Mrc2 – C-type mannose receptor 2 isoform X1, Cavia porcellus

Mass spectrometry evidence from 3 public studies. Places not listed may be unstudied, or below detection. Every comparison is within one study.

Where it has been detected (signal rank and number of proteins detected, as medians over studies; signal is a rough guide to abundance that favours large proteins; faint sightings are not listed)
- sclera | rank 150 of 6100 (1 study)
- choroid | rank 350 of 6700 (1 study)
- cochlea | rank 780 of 1300 (1 study)

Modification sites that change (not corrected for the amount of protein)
- S1651 phosphorylation (XP_005002025.2): aortic constriction plus isoproterenol heart failure vs sham control [left ventricle free wall of guinea pig hearts]: 2.4-fold higher (n=4)
- S1651 phosphorylation (XP_005002025.2): SB p38 inhibitor treatment vs no inhibitor, both in aortic constriction plus isoproterenol heart failure [left ventricle free wall of guinea pig hearts]: 1.9-fold lower (n=4)
- S1652 phosphorylation (XP_005002025.2): aortic constriction plus isoproterenol heart failure vs sham control [left ventricle free wall of guinea pig hearts]: 1.3-fold higher (n=4)